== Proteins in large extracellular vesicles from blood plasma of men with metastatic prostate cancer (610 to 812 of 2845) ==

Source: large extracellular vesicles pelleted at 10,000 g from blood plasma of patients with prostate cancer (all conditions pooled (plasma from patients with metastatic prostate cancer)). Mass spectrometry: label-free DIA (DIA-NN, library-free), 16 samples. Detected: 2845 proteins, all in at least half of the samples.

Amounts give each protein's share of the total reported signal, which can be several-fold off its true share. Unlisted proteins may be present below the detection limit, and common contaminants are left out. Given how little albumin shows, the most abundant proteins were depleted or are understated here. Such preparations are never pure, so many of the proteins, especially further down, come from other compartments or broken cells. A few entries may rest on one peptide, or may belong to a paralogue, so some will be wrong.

• COX7A2 — 0.013%
• RAB21 — 0.013%
• PRKCSH — 0.013%
• DPM1 — 0.013%
• PRNP — 0.013%
• VAMP7 — 0.013%
• IGKV2-29/IGKV2-30 — 0.013%
• ATP6V0A1 — 0.013%
• HM13 — 0.013%
• HTRA4 — 0.013%
• PLEC — 0.013%
• STX7 — 0.013%
• SYPL1 — 0.013%
• ESYT2 — 0.013%
• RALB — 0.013%
• NDUFA8 — 0.012%
• GLB1 — 0.012%
• INF2 — 0.012%
• ERLIN2 — 0.012%
• MYH11 — 0.012%
• RAB30 — 0.012%
• TSPO — 0.012%
• SH3BGRL3 — 0.012%
• APOOL — 0.012%
• ACADSB — 0.012%
• ARF4/ARF1/ARF5 — 0.012%
• GOLT1B — 0.012%
• ACTA1 — 0.012%
• DAD1 — 0.012%
• KIF2A — 0.012%
• MYH10/MYH11 — 0.012%
• ROCK2/ROCK1 — 0.012%
• TRIM58 — 0.012%
• SCARF1 — 0.012%
• EMC1 — 0.012%
• RABL3 — 0.012%
• MT-ATP6 — 0.012%
• IDH3A — 0.012%
• AGPS — 0.012%
• CD84 — 0.012%
• SUSD1 — 0.012%
• GPX4 — 0.012%
• PDIA5 — 0.012%
• FUT8 — 0.011%
• ASCC3 — 0.011%
• LRBA — 0.011%
• CD59 — 0.011%
• TGFB1I1 — 0.011%
• SNTB1 — 0.011%
• HIBCH — 0.011%
• CD55 — 0.011%
• TPI1 — 0.011%
• AP2S1 — 0.011%
• TOMM70 — 0.011%
• GLS — 0.011%
• RAB4A/RAB4B — 0.011%
• SLC25A15 — 0.011%
• PNKD — 0.011%
• UQCR10 — 0.011%
• RER1 — 0.011%
• PRKCA — 0.011%
• BIN2 — 0.011%
• MTDH — 0.011%
• ABCC4 — 0.011%
• SLC25A13 — 0.011%
• LSS — 0.011%
• PON2 — 0.011%
• NDUFS5 — 0.011%
• NDUFS3 — 0.011%
• PEAR1 — 0.011%
• DNAJB11 — 0.011%
• GNG11 — 0.011%
• ACTR1B/ACTR1A — 0.011%
• LYPLA1 — 0.011%
• SEC62 — 0.011%
• ABHD10 — 0.011%
• APOD — 0.011%
• PCBP1 — 0.011%
• SERPINB1 — 0.011%
• TYMP — 0.011%
• EEF1G — 0.01%
• FHOD1 — 0.01%
• ATAD3B/ATAD3A — 0.01%
• YIF1B — 0.01%
• PNPLA6 — 0.01%
• GALNT2 — 0.01%
• ACAP1 — 0.01%
• RAB35 — 0.01%
• NDUFA2 — 0.01%
• RAB5B — 0.01%
• ACAT1 — 0.01%
• CD5L — 0.01%
• EHD4/EHD3 — 0.01%
• NDUFB4 — 0.01%
• NDUFA4 — 0.01%
• CD109 — 0.01%
• RTN1 — 0.01%
• RHAG — 0.01%
• ARMCX3 — 0.01%
• CD46 — 0.01%
• GNAI3 — 0.01%
• SORT1 — 0.01%
• LGALS1 — 0.01%
• MGLL — 0.01%
• PFKL/PFKP — 0.01%
• PDIA4 — 0.01%
• MYO1C — 0.01%
• PTPRC — 0.01%
• INPP5A — 0.01%
• TAP2 — 0.01%
• PLGRKT — 0.01%
• TMED5 — 0.01%
• HSDL1 — 0.01%
• ERGIC1 — 0.0099%
• SCAMP3 — 0.0099%
• IGHA2 — 0.0098%
• RAB3C — 0.0098%
• SLC25A20 — 0.0098%
• PPP2CB/PPP2CA — 0.0097%
• PLXDC2 — 0.0097%
• CNST — 0.0097%
• PDK1 — 0.0097%
• CSRP1 — 0.0096%
• ERP29 — 0.0096%
• MYLK3/MYLK4/MYLK2 — 0.0096%
• C1QA — 0.0096%
• PTPRA — 0.0096%
• SERPINB6 — 0.0096%
• NDUFB9 — 0.0095%
• PYGL/PYGB/PYGM — 0.0095%
• PIP4P1 — 0.0095%
• FBLN1 — 0.0094%
• PDE3A — 0.0094%
• MOGS — 0.0094%
• ADCY6 — 0.0094%
• SERPINE1 — 0.0094%
• UBR4 — 0.0094%
• STXBP5 — 0.0094%
• ATP6V1B1/ATP6V1B2 — 0.0094%
• PDLIM7 — 0.0093%
• SLC9A1 — 0.0093%
• OPA1 — 0.0093%
• WBP2 — 0.0093%
• NDUFB10 — 0.0093%
• ARHGDIB — 0.0093%
• DCXR — 0.0093%
• RHOG — 0.0093%
• RAB3D/RAB3A/RAB13/… — 0.0093%
• SMIM1 — 0.0093%
• ATP5ME — 0.0092%
• S100A4 — 0.0092%
• AP2M1 — 0.0091%
• SLC25A1 — 0.0091%
• TEX264 — 0.0091%
• HACD3 — 0.0091%
• SLC25A12/SLC25A13 — 0.0091%
• THEM6 — 0.009%
• ITIH1 — 0.009%
• PSTPIP2 — 0.009%
• TLN2 — 0.009%
• ILVBL — 0.009%
• HPCAL1 — 0.0089%
• TSPAN32 — 0.0088%
• ALDH4A1 — 0.0088%
• ORM2 — 0.0088%
• C9 — 0.0087%
• JCHAIN — 0.0087%, detected in 15 of 16
• TMEM167A — 0.0087%
• ATP5MJ — 0.0087%
• SKAP2 — 0.0086%
• DPYSL2 — 0.0086%
• DBNL — 0.0086%
• IGHV3-72 — 0.0086%, detected in 12 of 16
• EGF — 0.0086%
• SRPRB — 0.0085%
• TMEM256 — 0.0085%
• STXBP3 — 0.0085%
• ERAP1 — 0.0085%
• ADD1 — 0.0084%
• MPST — 0.0084%
• AP1B1 — 0.0084%
• PFKP — 0.0084%
• ACOX1 — 0.0084%
• IRAG1 — 0.0084%
• ATP1B3 — 0.0083%
• GNB4 — 0.0083%
• GNAS — 0.0083%
• UBASH3B — 0.0083%
• AP1M1 — 0.0083%
• CCT5 — 0.0083%
• KALRN — 0.0083%
• VTI1B — 0.0083%
• AZGP1 — 0.0083%
• SERPIND1 — 0.0083%
• GET3 — 0.0082%
• MFSD1 — 0.0082%
• TXNDC5 — 0.0082%
• IGHV4-34 — 0.0082%
• PFKM/PFKL/PFKP — 0.0082%
• SSR3 — 0.0081%
• VAMP3 — 0.0081%
• PCBP2 — 0.0081%
• PCK2 — 0.0081%